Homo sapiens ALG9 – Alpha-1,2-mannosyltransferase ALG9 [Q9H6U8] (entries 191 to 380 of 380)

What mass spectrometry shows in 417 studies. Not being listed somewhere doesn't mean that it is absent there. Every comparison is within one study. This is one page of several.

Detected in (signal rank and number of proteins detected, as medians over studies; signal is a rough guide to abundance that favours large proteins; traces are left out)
- N/TERT-1 keratinocytes — #4100 of 6900 (1 study)
- MCF7 and T47D cells — #4200 of 7400 (1 study)
- jejunal mucosa — #3900 of 6400 (1 study)
- LS1034 cells — #4400 of 7900 (1 study)
- renal proximal tubular epithelial cells — #3900 of 6400 (1 study)
- brain endothelial cells — #4500 of 8500 (1 study)
- KM12 cells — #3600 of 5500 (2 studies, 2900 to 4400)
- HEK293 Flp-In cells — #4500 of 8400 (1 study)
- MEL202 R625G-DEG cells — #4400 of 7900 (1 study)
- KBM-7 cells — #4300 of 7500 (1 study)
- iPSC-derived cardiac cells — #4100 of 6800 (1 study)
- LPS141 cells — #4000 of 6600 (1 study)
- GP2d cells — #3900 of 6200 (1 study)
- SNU-423 cells — #4000 of 6600 (1 study)
- SK-MEL-147 cells — #4400 of 8000 (1 study)
- HaCaT cells (Homo sapiens with Human alphaherpesvirus 1) — #4000 of 6600 (1 study)
- HL-60 cells — #3800 of 5800 (2 studies, 3600 to 4000)
- ME-1 cells — #3800 of 5800 (1 study)
- aortic endothelial cells — #4600 of 8600 (1 study)
- midbrain organoids — #4000 of 6300 (1 study)
- HEK293T cells — #4300 of 7300 (10 studies, middle half 3400 to 4700)
- 293T cells — #4400 of 7600 (1 study)
- LS180 cells — #5200 of 11000 (1 study)
- colon goblet cells — #4100 of 6800 (1 study)
- low-grade serous ovarian carcinoma cell lines — #3700 of 5500 (1 study)
- KM12C cells — #4100 of 6800 (1 study)
- lung — #4300 of 7300 (2 studies, 4000 to 4600)
- KM12L4a cells — #3800 of 5600 (1 study)
- HFFF-TERT fibroblasts (Homo sapiens with human cytomegalovirus) — #3800 of 5800 (1 study)
- 293T cells (Homo sapiens with Severe acute respiratory syndrome coronavirus 2) — #4400 of 7600 (1 study)
- T47D cells — #3900 of 5900 (1 study)
- esophagus — #4000 of 6000 (1 study)
- 22Rv1 cells — #4200 of 6700 (3 studies, 3600 to 4200)
- Panc 10.05 cells — #3800 of 5500 (1 study)
- iPSC-derived retinal pigment epithelium — #4400 of 7600 (1 study)
- TEX cells — #4200 of 6800 (1 study)
- LNCaP cells — #4200 of 6600 (3 studies, 2800 to 4800)
- trophectoderm-like cells — #4800 of 8600 (1 study)
- colorectal cancer organoids — #4100 of 6200 (1 study)
- SW1990 cells — #4300 of 7000 (1 study)
- DKFZ-BT66 cells — #3900 of 5700 (1 study)
- myocardium — #4000 of 6000 (1 study)
- ovarian tumor — #4700 of 8100 (2 studies, 4200 to 5100)
- metastatic pancreatic ductal adenocarcinoma tumor — #4300 of 7000 (1 study)
- HFFF-TERT fibroblasts (Homo sapiens with Vaccinia virus) — #4400 of 7200 (1 study)
- U937 cells — #4300 of 6800 (2 studies, 4100 to 4500)
- brain microvascular endothelial cells — #4200 of 6500 (2 studies, 3600 to 4900)
- JJN-3 cells — #4800 of 8400 (1 study)
- mesenchymal stem cells — #4400 of 6900 (2 studies, 3500 to 5200)
- NCI-H2030 cells — #4200 of 6200 (1 study)
- HT-29 cells — #4800 of 8300 (4 studies, 1800 to 5600)
- lentoid bodies — #4900 of 8700 (1 study)
- colorectal tumor — #5300 of 10000 (1 study)
- H460 cells — #4300 of 6500 (1 study)
- PEO1 cells — #4200 of 6300 (1 study)
- glioblastoma cells — #4500 of 7200 (3 studies, 3500 to 4700)
- Hep3B2.1-7 cells — #4300 of 6600 (1 study)
- induced pluripotent stem cells — #4700 of 7800 (8 studies, middle half 4300 to 5000)
- AsPC-1 cells — #4400 of 6700 (1 study)
- 1321N1 cells — #5600 of 11000 (1 study)
- hTERT RPE-1 cells — #4700 of 7800 (2 studies, 4500 to 5000)
- HFFF-TERT fibroblasts — #4500 of 7000 (1 study)
- embryoid bodies — #4600 of 7200 (1 study)
- HUVEC — #5100 of 8900 (2 studies, 5000 to 5300)
- IMR-90 cells — #4700 of 7500 (1 study)
- U1 cells (Homo sapiens with Human immunodeficiency virus 1) — #4400 of 6400 (1 study)
- leukemic stem/progenitor cells — #4800 of 7800 (1 study)
- WM239A cells — #4600 of 7200 (1 study)
- TT cells — #4900 of 8100 (1 study)
- THP-1 cells — #4400 of 6400 (1 study)
- endothelial colony forming cells — #5000 of 8300 (1 study)
- mobilized peripheral blood CD34+ cells — #5000 of 8300 (1 study)
- prostate cancer cells — #5400 of 9600 (1 study)
- cardiac organoids — #4600 of 6600 (1 study)
- T-ALL cells — #4900 of 7500 (1 study)
- A431 cells — #5100 of 7900 (1 study)
- Ewing sarcoma cells — #4900 of 7300 (1 study)
- skin organoid epidermis — #4800 of 7100 (1 study)
- gastric cancer cell lines — #5000 of 7500 (1 study)
- Huh7 cells (Homo sapiens with MERS coronavirus) — #4800 of 6900 (1 study)
- GAMG cells — #4900 of 7400 (1 study)
- PANC-1 cells — #5200 of 7800 (3 studies, 3600 to 5700)
- BT-549 cells — #5100 of 7500 (1 study)
- KYSE-270 cells — #5300 of 8300 (1 study)
- head and neck squamous cell carcinoma tumor — #5600 of 9200 (1 study)
- SK-MEL-28 cells — #6200 of 11000 (1 study)
- iPSC-derived astrocytes (Homo sapiens with JC polyomavirus) — #5200 of 7600 (1 study)
- HT-1080 cells — #5500 of 8200 (1 study)
- A375 cells — #5600 of 8500 (2 studies)
- OCI-Ly1 cells — #5400 of 7900 (1 study)
- COR-L24 cells — #5600 of 8500 (1 study)
- mammary xenograft tumor (Homo sapiens with Mus musculus) — #5700 of 8100 (1 study)
- prefrontal cortex — #5800 of 8500 (1 study)
- SNU-C5 cells (Homo sapiens with Escherichia coli) — #6100 of 9100 (1 study)
- kidney tubular epithelial cells — #6400 of 9200 (1 study)

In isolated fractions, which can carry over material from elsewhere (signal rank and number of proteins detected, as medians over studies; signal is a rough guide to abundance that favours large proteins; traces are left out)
- P493-6 cells, membranes — #250 of 2700 (1 study)
- metastatic melanoma tissue, extracellular vesicles — #830 of 6000 (1 study)
- AMO-1 cells, cell surface — #650 of 2800 (2 studies, 550 to 760)
- HEK293T cells, REEP5-positive ER membrane vesicles — #780 of 3700 (1 study)
- SHEP21N cells, membranes — #810 of 3200 (1 study)
- A549 cells, early endosomes (Homo sapiens with Influenza A virus) — #1700 of 7400 (1 study)
- A549 cells, late endosomes (Homo sapiens with Influenza A virus) — #1800 of 7200 (1 study)

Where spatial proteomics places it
- endoplasmic reticulum — Flp-In 293 cells, U2OS cells, liver, HEK293 cells, THP-1 cells, A549 cells

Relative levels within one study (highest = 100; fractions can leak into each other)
- thyroid cancer cells 100, biliary tract cancer cell lines 93, central nervous system cancer cell lines 88, bone cancer cell lines 80, down to autonomic ganglia cancer cell lines 34
- SU.86.86 cells 100, TT cells 70, COR-L24 cells 57, KYSE-270 cells 50
- PLC/PRF/5 cells 100, HepG2 cells 63, HuH-1 cells 53, HuH-6 cells 50, down to Hep3B cells 12
- BLM cells 100, NCI-H1975 cells 93, LPS141 cells 92, Jurkat cells 82, down to A431 cells 44
- PLC/PRF/5 cells 100, HepG2 cells 63, HuH-1 cells 53, Huh-6 cells 50, down to Hep3B cells 12
- NOMO-1 cells 100, K562 cells 82, MOLM-16 cells 50
- fractions of HEK293T cells: REEP5-positive ER membrane vesicles 100, microsomes 10, whole 3
- fractions of HEK293T cells: SEC61b-positive ER membrane vesicles 100, microsomes 19, whole 13
- fractions of MDA-MB-231 cells: motile vesicles 100, large extracellular vesicles 68, blebbisomes 50, small extracellular vesicles 3

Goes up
- osteogenic induction for 14 days vs growth medium (day 0), mock control cells, in human ASC/TERT1 adipose-derived mesenchymal stem cells carrying an empty vector: 2× (n=3)
- day 25 vs day 0 of differentiation, in human cerebral organoids derived from stem cells: 1.5× (n=4)
- colon tumour vs non-tumour mucosa, in extracellular vesicles isolated from the interstitium of human colon tissue: 1.9× (n=10)
- cortical organoids (IDMA medium) vs undifferentiated iPSCs, in 10-week cortical organoids differentiated from human induced pluripotent stem cells vs human induced pluripotent stem cells (UCLiOO017-A-1 line): 2.5× (n=3)
- cortical organoids (BrainPhys medium) vs undifferentiated iPSCs, in 10-week cortical organoids differentiated from human induced pluripotent stem cells vs human induced pluripotent stem cells (UCLiOO017-A-1 line): 2.9× (n=3)
- embryoid body differentiation vs undifferentiated stem cells, in embryoid bodies differentiated from human H9 embryonic stem cells vs human H9 embryonic stem cells: 1.3× (n=3)
- chronic heat stress 39 °C for 1 day vs 37 °C, wild type, in human HEK293T cells: 1.7× (n=3)
- chronic heat stress 39 °C for 4 days vs 37 °C, wild type, in human HEK293T cells: 1.7× (n=3)
- chronic heat stress 39 °C for 1 day vs 37 °C, Hsp90α knockout, in human HEK293T cells: 1.5× (n=3)
- chronic heat stress 39 °C for 4 days vs 37 °C, Hsp90α knockout, in human HEK293T cells: 1.6× (n=3)
- chronic heat stress 39 °C for 4 days vs 37 °C, Hsp90β knockout, in human HEK293T cells: 1.7× (n=3)
- MERS-CoV infection (24 h) vs mock, in human Huh7 hepatoma cells: 1.3× (n=3)
- induced hepatocytes vs iPSCs, both control, in induced hepatocytes differentiated from human iPSCs in culture vs human induced pluripotent stem cells: 1.6× (n=5)
- Ngn2-induced neurons (18 days) vs hiPSCs, in human hiPSC-derived Ngn2-induced neurons vs human hiPSCs: 3.9× (n=2)
- day 1 vs day 0 of neuronal differentiation, in H9 human embryonic stem cells differentiating into induced neurons by NGN2 induction: 1.5× (n=2)
- day 2 vs day 0 of neuronal differentiation, in H9 human embryonic stem cells differentiating into induced neurons by NGN2 induction: 1.7× (n=2)
- day 4 vs day 0 of neuronal differentiation, in H9 human embryonic stem cells differentiating into induced neurons by NGN2 induction: 2.1× (n=2)
- day 6 vs day 0 of neuronal differentiation, in H9 human embryonic stem cells differentiating into induced neurons by NGN2 induction: 2.5× (n=2); this study has 5 more such comparisons
- day 7 of neuronal induction vs undifferentiated iPSCs, in human iPSC-derived cells carrying doxycycline-inducible NGN2, cultured feeder-free: 2.2× (n=3)
- day 14 of neuronal induction vs undifferentiated iPSCs, in human iPSC-derived cells carrying doxycycline-inducible NGN2, cultured feeder-free: 2.8× (n=3)
- day 60 vs day 5 of maturation, wild type, in human iPSC-derived cardiomyocytes: 2.2× (n=3)
- day 17 of differentiation vs day 0, in human induced pluripotent stem cells differentiated into keratinocytes in culture: 1.8× (n=5)
- day 3 of neuronal differentiation vs undifferentiated iPSCs, in human KOLF2.1J iPSCs differentiated into neurons in culture: 2× (n=5)
- day 7 of neuronal differentiation vs undifferentiated iPSCs, in human KOLF2.1J iPSCs differentiated into neurons in culture: 2.9× (n=5)
- day 10 of neuronal differentiation vs undifferentiated iPSCs, in human KOLF2.1J iPSCs differentiated into neurons in culture: 2.6× (n=5)
- day 14 of neuronal differentiation vs undifferentiated iPSCs, in human KOLF2.1J iPSCs differentiated into neurons in culture: 3× (n=5); this study has 2 more such comparisons
- day 5 vs day 0 of doxycycline-induced NGN3 differentiation, in human NGN3-inducible iPSC-derived neurons (NGN3m line) differentiated in culture: quantified only in Day 5 (n=3)
- day 4 of differentiation vs day 0 iPSCs, in human Ff-I01 iPSCs differentiated into hepatocyte-like cells in 2D culture: 1.9× (n=2)
- day 7 of differentiation vs day 0 iPSCs, in human Ff-I01 iPSCs differentiated into hepatocyte-like cells in 2D culture: 2.3× (n=3)
- day 9 of differentiation vs day 0 iPSCs, in human Ff-I01 iPSCs differentiated into hepatocyte-like cells in 2D culture: 2.6× (n=3)
- day 11 of differentiation vs day 0 iPSCs, in human Ff-I01 iPSCs differentiated into hepatocyte-like cells in 2D culture: 3.6× (n=3); this study has 3 more such comparisons
- apical-out suspension culture vs Matrigel culture, both in differentiation medium for 6 days, in human jejunal enteroids derived from adult stem cells: 1.9× (n=4)
- compound T (48 h) vs DMSO, in human LNCaP cells: 1.7× (n=3)
- day 15 of differentiation vs day 0, wild type, in human LUHMES cells differentiated towards neurons in culture: 2× (n=3)
- CL1-5 cell line vs CL1-0 cell line, in membrane proteins from human lung adenocarcinoma cell lines: 2× (n=3)
- STARD7 shRNA knockdown vs control shRNA, in human MCF7 breast cancer cells: 2.3× (n=3)
- 3T3-L1A-derived extracellular vesicles (2 µg/ml, 48 h) vs untreated, in human MCF-7 breast cancer cells: 1.8× (n=9)
- radioresistant OE33R vs parental radiosensitive OE33P, in human OE33 oesophageal adenocarcinoma cells: 1.5× (n=4)
- day 8 vs day 0 of neuronal induction, 3D culture, in human ReNcell neural stem cells differentiated into neurons: 1.6× (n=2)
- day 18 vs day 0 of neuronal induction, 3D culture, in human ReNcell neural stem cells differentiated into neurons: 1.4× (n=2)
- differentiated vs undifferentiated, wild type, in human SH-SY5Y neuroblastoma cells: 2.2× (n=3)
- 4 days vs 0 min of differentiation, in human pluripotent stem cells differentiating into cerebral organoids: 1.3× (n=4)
- 8 days vs 0 min of differentiation, in human pluripotent stem cells differentiating into cerebral organoids: 1.6× (n=4)
- PMA-differentiated M0 macrophages vs undifferentiated THP-1 monocytes, in PMA-differentiated human THP-1 macrophages vs human THP-1 cells: 1.7× (n=3)
- CPSF6 knockdown vs non-silencing control, both at 37 °C, in human U-2 OS osteosarcoma cells: 2× (n=4)
- CPSF6 knockdown vs non-silencing control, both at 32 °C, in human U-2 OS osteosarcoma cells: 1.9× (n=4)
- CPSF6 knockdown vs non-silencing control, both at 39 °C, in human U-2 OS osteosarcoma cells: 2.1× (n=4)
- DON vs untreated, in human U937 promonocytic cells: 1.6× (n=3)
- DON plus prostratin vs untreated, in human U937 promonocytic cells: 1.6× (n=3)
- reconditioning with whole blood vs decellularized, in tissue-engineered human veins: 2.3× (n=15)

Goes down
- SARS-CoV-2 infection vs mock, in primary human brain astrocytes cultured from healthy cortical tissue: 1.3× (n=3)
- HIV-1 and SARS-CoV-2 co-infection vs mock, in primary human brain astrocytes cultured from healthy cortical tissue: 1.4× (n=3)
- BT-549 triple-negative breast cancer cells vs non-tumorigenic MCF-10A cells, in human BT-549 breast cancer cells vs human MCF-10A breast epithelial cells: 1.7× (n=9)
- YRDC knockdown vs control knockdown, both in high threonine medium, in human GSC456 glioblastoma stem cells: 1.8× (n=4)
- heat shock vs control, in crude chromatin fraction of human HEK293 cells: 1.6× (n=3)
- NDUFA8 knockout vs wild type, in human HEK293T cells: 1.6× (n=3)
- iPSC 201B7 vs parental dermal fibroblasts, in human induced pluripotent stem cells 201B7 vs human dermal fibroblasts HDF1388 in culture: 1.7× (n=3)
- acinar cell carcinoma vs normal, in formalin-fixed paraffin-embedded pancreas tissue from people: 2.7× (n=9)
- pancreatoblastoma vs normal, in formalin-fixed paraffin-embedded pancreas tissue from people: 1.8× (n=9)
- pancreatic ductal adenocarcinoma vs normal, in formalin-fixed paraffin-embedded pancreas tissue from people: quantified only in normal (n=9)
- day 59 duct-like organoids vs day 13 pancreatic progenitors, in pancreatic cells differentiated in vitro from human embryonic stem cell line HUES8: 1.3× (n=3)
- sham-irradiated cultures at 7 days vs 1 day, in 3D aggregates of human embryonic stem cell-derived cardiomyocytes (H9 line), 60 days old: 2.1× (n=5)

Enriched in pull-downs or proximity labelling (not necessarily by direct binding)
- EMC1-myc (Bpa variants) pull-down vs empty vector control, in anti-myc pull-downs from human HEK293T cells: quantified only in EMC1-myc Bpa (n=4)
- probe 2 vs Navtemadlin alone without probe, in streptavidin-enriched proteins from human SJSA-1 cells photo-crosslinked with clickable probes: quantified only in Probe 2 (n=4)
- OB-b3 probe (1 µM) vs null probe (20 µM), in biotin-azide Neutravidin pull-downs of photo-crosslinked probe-labelled proteins from human SJSA-1 cells: quantified only in OB-b3 probe (n=4)
- OP-1 probe (10 µM) vs null probe (20 µM), in biotin-azide Neutravidin pull-downs of photo-crosslinked probe-labelled proteins from human SJSA-1 cells: quantified only in OP-1 probe (n=4)
- OB-b3 probe vs parent compound OB-b alone, in streptavidin-type (NeutrAvidin) enrichment of probe-labelled proteins from human SJSA-1 cells: quantified only in probe (n=4)
- probe PP-2 vs parent compound without probe, in biotin-neutravidin enrichments of photo-crosslinked, clicked proteins from human SJSA-1 osteosarcoma cells: quantified only in probe (n=4)

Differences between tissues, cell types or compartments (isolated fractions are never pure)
- density fraction 4 (endo-lysosomal-enriched EVs) vs fraction 1 (plasma membrane-enriched EVs), in extracellular vesicles isolated by density gradient from postmortem brain tissue of individuals with Alzheimer's disease: 2.7× higher (n=8)
- membrane/organelle fraction vs cytosol, resting cells, in Homo sapiens CD4+ T cells: 2.6× higher (n=3)
- isolated cerebral vessels vs bulk cortical tissue, in cortical brain tissue of healthy adult humans: 3.5× higher (n=4)
- cultured fibroblasts vs cultured keratinocytes, in Homo sapiens: 2.7× lower (n=5)
- HepG2 cells vs PH5CH hepatocytes, in Homo sapiens: 1.7× higher (n=3)
- liver sinusoidal endothelial cells vs hepatocytes, in Homo sapiens: 2.8× lower (n=3)
- MoVes vs small EVs, in extracellular vesicles from human MDA-MB-231 breast cancer cells: 30× higher (n=3)
- nucleus vs cytosol, in human neural stem cells: 1.6× higher (n=4)
- islets vs exocrine tissue, non-pregnant, in Homo sapiens: 2.1× lower (n=6)

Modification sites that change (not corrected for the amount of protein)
- S13 phosphorylation (Q9H6U8): kinase-dead DYRK1A(K188R)-SFB vs wild-type DYRK1A-SFB overexpression, in human RPE-1 retinal pigment epithelial cells: 1.9× higher (n=4)